**HexCer 25:2;O**

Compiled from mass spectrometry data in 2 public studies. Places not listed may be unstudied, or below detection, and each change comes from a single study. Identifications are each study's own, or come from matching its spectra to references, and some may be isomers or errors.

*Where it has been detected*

- epididymal adipose tissue (Mus musculus) | 1 study
- cerebral cortex (Mus musculus) | 1 study

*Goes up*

- aged (112 weeks) vs young (8 weeks) — cerebral cortex of male C57BL/6J mice — 2.7-fold (n=5)